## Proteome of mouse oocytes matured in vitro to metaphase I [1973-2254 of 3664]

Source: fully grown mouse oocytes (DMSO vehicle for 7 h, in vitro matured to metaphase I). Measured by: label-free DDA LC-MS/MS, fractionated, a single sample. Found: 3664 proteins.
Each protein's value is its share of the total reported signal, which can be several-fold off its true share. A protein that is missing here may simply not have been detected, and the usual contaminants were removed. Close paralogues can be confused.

Gene name	Description	Abundance (ppm)
Abi1	Abl interactor 1	26
Acp6	Lysophosphatidic acid phosphatase type 6	26
Srp54	Signal recognition particle subunit SRP54	26
Cpsf1	Cleavage and polyadenylation specificity factor subunit 1	26
Rdh14	Retinol dehydrogenase 14	26
Slc12a6	Solute carrier family 12 member 6	26
Gas6	Growth arrest-specific protein 6	26
Mtr	Methionine synthase	26
Sf3b1	Splicing factor 3B subunit 1	26
Gtse1	G2 and S phase-expressed protein 1	26
Abcf1	ATP-binding cassette sub-family F member 1	26
Epg5	Ectopic P granules protein 5 homolog	26
Mtus1	Microtubule-associated tumor suppressor 1 homolog	26
Stk24	Serine/threonine-protein kinase 24	26
Ero1a	ERO1-like protein alpha	26
Tom1l1	TOM1-like protein 1	26
Ppp4r2	Serine/threonine-protein phosphatase 4 regulatory subunit 2	26
Got1	Aspartate aminotransferase, cytoplasmic	25
Ptcd3	Small ribosomal subunit protein mS39	25
Eps15l1	Epidermal growth factor receptor substrate 15-like 1	25
Cox5b	Cytochrome c oxidase subunit 5B, mitochondrial	25
Paip2b	Polyadenylate-binding protein-interacting protein 2B	25
Golga5	Golgin subfamily A member 5	25
Mphosph6	M-phase phosphoprotein 6	25
Slc7a1	High affinity cationic amino acid transporter 1	25
Necap1	Adaptin ear-binding coat-associated protein 1	25
Aimp2	Aminoacyl tRNA synthase complex-interacting multifunctional protein 2	25
Arhgef7	Rho guanine nucleotide exchange factor 7	25
Wbp11	WW domain-binding protein 11	25
Ssh3	Protein phosphatase Slingshot homolog 3	25
Pnpo	Pyridoxine-5'-phosphate oxidase	25
C2cd5	C2 domain-containing protein 5	25
Tmed3	Transmembrane emp24 domain-containing protein 3	25
Ermp1	Endoplasmic reticulum metallopeptidase 1	25
Brsk2	Serine/threonine-protein kinase BRSK2	25
Sorbs1	Sorbin and SH3 domain-containing protein 1	25
Flot2	Flotillin-2	25
Dhx15	ATP-dependent RNA helicase DHX15	25
Fmr1	Fragile X messenger ribonucleoprotein 1	25
Tamm41	Phosphatidate cytidylyltransferase, mitochondrial	25
Syvn1	E3 ubiquitin-protein ligase synoviolin	25
Aldh5a1	Succinate-semialdehyde dehydrogenase, mitochondrial	25
Prkd1	Serine/threonine-protein kinase D1	25
Myo1c	Unconventional myosin-Ic	25
Drg2	Developmentally-regulated GTP-binding protein 2	25
Agfg1	Arf-GAP domain and FG repeat-containing protein 1	25
Naprt	Nicotinate phosphoribosyltransferase	25
Synrg	Synergin gamma	25
Tenm4	Teneurin-4	25
Chmp2b	Charged multivesicular body protein 2b	25
Cotl1	Coactosin-like protein	25
Otub2	Ubiquitin thioesterase OTUB2	25
Rfc2	Replication factor C subunit 2	25
Trappc4	Trafficking protein particle complex subunit 4	25
Tm7sf3	Transmembrane 7 superfamily member 3	24
Eif1	Eukaryotic translation initiation factor 1	24
Herc4	Probable E3 ubiquitin-protein ligase HERC4	24
Dhrs7b	Dehydrogenase/reductase SDR family member 7B	24
Ogt	UDP-N-acetylglucosamine--peptide N-acetylglucosaminyltransferase 110 kDa subunit	24
Acaa1b	3-ketoacyl-CoA thiolase B, peroxisomal	24
Umps	Uridine 5'-monophosphate synthase	24
Yars1	Tyrosine--tRNA ligase, cytoplasmic	24
Psmd8	26S proteasome non-ATPase regulatory subunit 8	24
Gss	Glutathione synthetase	24
Nup107	Nuclear pore complex protein Nup107	24
Pcbd2	Pterin-4-alpha-carbinolamine dehydratase 2	24
Clvs2	Clavesin-2	24
Polr1a	DNA-directed RNA polymerase I subunit RPA1	24
Smpdl3b	Acid sphingomyelinase-like phosphodiesterase 3b	24
Tom1l2	TOM1-like protein 2	24
Stxbp6	Syntaxin-binding protein 6	24
Nlrp9c	NACHT, LRR and PYD domains-containing protein 9C	24
Supv3l1	ATP-dependent RNA helicase SUPV3L1, mitochondrial	24
Washc2	WASH complex subunit 2	24
Dnajc11	DnaJ homolog subfamily C member 11	24
Ptgis	Prostacyclin synthase	24
Bub1	Mitotic checkpoint serine/threonine-protein kinase BUB1	24
Carm1	Histone-arginine methyltransferase CARM1	24
Spcs1	Signal peptidase complex subunit 1	24
Crkl	Crk-like protein	24
Tmem256	Transmembrane protein 256	24
Eif3m	Eukaryotic translation initiation factor 3 subunit M	24
Akt3	RAC-gamma serine/threonine-protein kinase	24
Nubpl	Iron-sulfur cluster transfer protein NUBPL	24
Tiprl	TIP41-like protein	24
Spcs3	Signal peptidase complex subunit 3	24
Pigt	GPI-anchor transamidase component PIGT	24
Ppm1h	Protein phosphatase 1H	24
Mlf2	Myeloid leukemia factor 2	24
Asph	Aspartyl/asparaginyl beta-hydroxylase	24
Fkbp5	Peptidyl-prolyl cis-trans isomerase FKBP5	24
A1bg	Alpha-1B-glycoprotein	24
Agpat2	1-acyl-sn-glycerol-3-phosphate acyltransferase beta	24
Eif2b5	Translation initiation factor eIF2B subunit epsilon	24
Nkiras1	NF-kappa-B inhibitor-interacting Ras-like protein 1	24
Serpine2	Glia-derived nexin	23
Cops9	COP9 signalosome complex subunit 9	23
Ccdc69	Coiled-coil domain-containing protein 69	23
Fam162a	Protein FAM162A	23
Stom	Stomatin	23
Add1	Alpha-adducin	23
Selenof	Selenoprotein F	23
Dipk1b	Divergent protein kinase domain 1B	23
Dab2	Disabled homolog 2	23
Ndufb10	NADH dehydrogenase [ubiquinone] 1 beta subcomplex subunit 10	23
Cirbp	Cold-inducible RNA-binding protein	23
Fscn1	Fascin	23
Jade2	E3 ubiquitin-protein ligase Jade-2	23
Prrc2c	Protein PRRC2C	23
Elavl1	ELAV-like protein 1	23
Fth1	Ferritin heavy chain	23
Hspbp1	Hsp70-binding protein 1	23
Gcdh	Glutaryl-CoA dehydrogenase, mitochondrial	23
Dclk2	Serine/threonine-protein kinase DCLK2	23
Agr3	Anterior gradient protein 3	23
Rela	Transcription factor p65	23
Tram1	Translocating chain-associated membrane protein 1	23
Pelo	Protein pelota homolog	23
Pkp1	Plakophilin-1	23
Hdhd5	Haloacid dehalogenase-like hydrolase domain-containing 5	23
Cobl	Protein cordon-bleu	23
Ap3d1	AP-3 complex subunit delta-1	23
Ubap2	Ubiquitin-associated protein 2	23
Cbr4	3-oxoacyl-[acyl-carrier-protein] reductase	23
Ubap2l	Ubiquitin-associated protein 2-like	23
Trappc12	Trafficking protein particle complex subunit 12	23
Atp6v1g1	V-type proton ATPase subunit G 1	23
Wdr11	WD repeat-containing protein 11	23
Sephs2	Selenide, water dikinase 2	22
Snx2	Sorting nexin-2	22
Chid1	Chitinase domain-containing protein 1	22
Clcc1	Chloride channel CLIC-like protein 1	22
Eif3h	Eukaryotic translation initiation factor 3 subunit H	22
Pex1	Peroxisomal ATPase PEX1	22
Chmp3	Charged multivesicular body protein 3	22
Rictor	Rapamycin-insensitive companion of mTOR	22
Eif2b2	Translation initiation factor eIF2B subunit beta	22
Pofut2	GDP-fucose protein O-fucosyltransferase 2	22
Abhd10	Palmitoyl-protein thioesterase ABHD10, mitochondrial	22
Txlng	Gamma-taxilin	22
Cars2	Probable cysteine--tRNA ligase, mitochondrial	22
Npc1	NPC intracellular cholesterol transporter 1	22
M6pr	Cation-dependent mannose-6-phosphate receptor	22
Mto1	5-taurinomethyluridine-[tRNA] synthase subunit MTO1, mitochondrial	22
Eps8	Epidermal growth factor receptor kinase substrate 8	22
Igsf3	Immunoglobulin superfamily member 3	22
Capns1	Calpain small subunit 1	22
Tbca	Tubulin-specific chaperone A	22
Sgpl1	Sphingosine-1-phosphate lyase 1	22
Ube2j2	Ubiquitin-conjugating enzyme E2 J2	22
Dbndd1	Dysbindin domain-containing protein 1	22
Prkaa1	5'-AMP-activated protein kinase catalytic subunit alpha-1	22
Gtpbp1	GTP-binding protein 1	22
Acy1	Aminoacylase-1	22
Ndufa8	NADH dehydrogenase [ubiquinone] 1 alpha subcomplex subunit 8	22
Lman2l	VIP36-like protein	22
Gart	Trifunctional purine biosynthetic protein adenosine-3	22
Pmpcb	Mitochondrial-processing peptidase subunit beta	22
Nup43	Nucleoporin Nup43	22
Tln1	Talin-1	22
Zc3h15	Zinc finger CCCH domain-containing protein 15	22
Esyt2	Extended synaptotagmin-2	22
Mboat7	Membrane-bound acylglycerophosphatidylinositol O-acyltransferase MBOAT7	22
Tial1	Nucleolysin TIAR	22
Rpap3	RNA polymerase II-associated protein 3	22
Pds5a	Sister chromatid cohesion protein PDS5 homolog A	22
Odr4	Protein odr-4 homolog	22
Pdap1	28 kDa heat- and acid-stable phosphoprotein	22
Tarbp2	RISC-loading complex subunit TARBP2	22
Cenpe	Centromere-associated protein E	22
Slc30a9	Proton-coupled zinc antiporter SLC30A9, mitochondrial	22
Natd1	Protein NATD1	21
Tbc1d10a	TBC1 domain family member 10A	21
Fech	Ferrochelatase, mitochondrial	21
Cat	Catalase	21
Cmtr1	Cap-specific mRNA (nucleoside-2'-O-)-methyltransferase 1	21
Paqr6	Membrane progestin receptor delta	21
Enpp5	Ectonucleotide pyrophosphatase/phosphodiesterase family member 5	21
Ckap2	Cytoskeleton-associated protein 2	21
Sf3a1	Splicing factor 3A subunit 1	21
Ttpal	Alpha-tocopherol transfer protein-like	21
Luc7l3	Luc7-like protein 3	21
Aurka	Aurora kinase A	21
Golga7	Golgin subfamily A member 7	21
Kdm1b	Lysine-specific histone demethylase 1B	21
Baiap2l1	BAR/IMD domain-containing adapter protein 2-like 1	21
Fam234a	Protein FAM234A	21
Mocs2	Molybdopterin synthase catalytic subunit	21
Rtn4ip1	NAD(P)H oxidoreductase RTN4IP1, mitochondrial	21
Bag5	BAG family molecular chaperone regulator 5	21
Zranb2	Zinc finger Ran-binding domain-containing protein 2	21
Smarce1	SWI/SNF-related matrix-associated actin-dependent regulator of chromatin subfamily E member 1	21
Mccc1	Methylcrotonoyl-CoA carboxylase subunit alpha, mitochondrial	21
Cnot7	CCR4-NOT transcription complex subunit 7	21
Dhtkd1	2-oxoadipate dehydrogenase complex component E1	21
Pex6	Peroxisomal ATPase PEX6	21
Ptges2	Prostaglandin E synthase 2	21
Alyref/Alyref2	THO complex subunit 4	21
Acbd5	Acyl-CoA-binding domain-containing protein 5	21
Tubg2	Tubulin gamma-2 chain	21
Maea	E3 ubiquitin-protein transferase MAEA	21
Psmg1	Proteasome assembly chaperone 1	21
Chaf1b	Chromatin assembly factor 1 subunit B	21
Dctn4	Dynactin subunit 4	21
Coro7	Coronin-7	21
Mllt10	Protein AF-10	21
Nsun2	RNA cytosine C(5)-methyltransferase NSUN2	20
Pcyox1l	Prenylcysteine oxidase 1-like	20
Ark2n	Protein ARK2N	20
Rab3il1	Guanine nucleotide exchange factor for Rab-3A	20
Urod	Uroporphyrinogen decarboxylase	20
Ubac2	Ubiquitin-associated domain-containing protein 2	20
Chd4	Chromodomain-helicase-DNA-binding protein 4	20
Tmem70	Transmembrane protein 70, mitochondrial	20
Madd	MAP kinase-activating death domain protein	20
Gosr2	Golgi SNAP receptor complex member 2	20
Impdh1	Inosine-5'-monophosphate dehydrogenase 1	20
Gak	Cyclin-G-associated kinase	20
Ttc4	Tetratricopeptide repeat protein 4	20
Eml4	Echinoderm microtubule-associated protein-like 4	20
Atp6v0a2	V-type proton ATPase 116 kDa subunit a 2	20
Prxl2b	Prostamide/prostaglandin F synthase	20
Pdcd10	Programmed cell death protein 10	20
Slc4a8	Electroneutral sodium bicarbonate exchanger 1	20
Tex19.2	Testis-expressed protein 19.2	20
Adgrg1	Adhesion G-protein coupled receptor G1	20
Marf1	Meiosis regulator and mRNA stability factor 1	20
Fibp	Acidic fibroblast growth factor intracellular-binding protein	20
Pold3	DNA polymerase delta subunit 3	20
Sh3bgrl2	SH3 domain-binding glutamic acid-rich-like protein 2	20
Hagh	Hydroxyacylglutathione hydrolase, mitochondrial	20
Gabarapl2	Gamma-aminobutyric acid receptor-associated protein-like 2	20
Sf3a3	Splicing factor 3A subunit 3	20
Nmral1	NmrA-like family domain-containing protein 1	20
Brap	BRCA1-associated protein	20
Mars1	Methionine--tRNA ligase, cytoplasmic	20
Mprip	Myosin phosphatase Rho-interacting protein	20
Arf4	ADP-ribosylation factor 4	20
Dnmt3l	DNA (cytosine-5)-methyltransferase 3-like	20
Appl1	DCC-interacting protein 13-alpha	20
Api5	Apoptosis inhibitor 5	20
Fdps	Farnesyl pyrophosphate synthase	20
Lztfl1	Leucine zipper transcription factor-like protein 1	20
Snap47	Synaptosomal-associated protein 47	20
Tmem11	Transmembrane protein 11, mitochondrial	20
Trim32	E3 ubiquitin-protein ligase TRIM32	20
Vwa8	von Willebrand factor A domain-containing protein 8	19
Smap2	Stromal membrane-associated protein 2	19
Tmem135	Transmembrane protein 135	19
Mapkap1	Target of rapamycin complex 2 subunit MAPKAP1	19
Agpat5	1-acyl-sn-glycerol-3-phosphate acyltransferase epsilon	19
Safb	Scaffold attachment factor B1	19
Atox1	Copper transport protein ATOX1	19
Ccdc9	Coiled-coil domain-containing protein 9	19
Pdp1	[Pyruvate dehydrogenase [acetyl-transferring]]-phosphatase 1, mitochondrial	19
Rhbdf2	Inactive rhomboid protein 2	19
Aprt	Adenine phosphoribosyltransferase	19
Ubl4a	Ubiquitin-like protein 4A	19
Aplf	Aprataxin and PNK-like factor	19
Gpcpd1	Glycerophosphocholine phosphodiesterase GPCPD1	19
Rps6kb2	Ribosomal protein S6 kinase beta-2	19
Ntpcr	Cancer-related nucleoside-triphosphatase homolog	19
Prkar2b	cAMP-dependent protein kinase type II-beta regulatory subunit	19
Ngef	Ephexin-1	19
Tprg1l	Tumor protein p63-regulated gene 1-like protein	19
Cog6	Conserved oligomeric Golgi complex subunit 6	19
Shmt2	Serine hydroxymethyltransferase, mitochondrial	19
Ppp1r9b	Neurabin-2	19
Mkrn2	E3 ubiquitin-protein ligase makorin-2	19
Prrc2a	Protein PRRC2A	19
Trappc6b	Trafficking protein particle complex subunit 6B	19
Vma12	Vacuolar ATPase assembly protein VMA12	19
Aven	Cell death regulator Aven	19
H2-Aa	H-2 class II histocompatibility antigen, A-D alpha chain	19
Ehd1	EH domain-containing protein 1	19
Mtpap	Poly(A) RNA polymerase, mitochondrial	19
Cpsf2	Cleavage and polyadenylation specificity factor subunit 2	19
Cutc	Copper homeostasis protein cutC homolog	19
Efcab14	EF-hand calcium-binding domain-containing protein 14	19
Mrps22	Small ribosomal subunit protein mS22	19
Alg5	Dolichyl-phosphate beta-glucosyltransferase	19
Ap3s1	AP-3 complex subunit sigma-1	19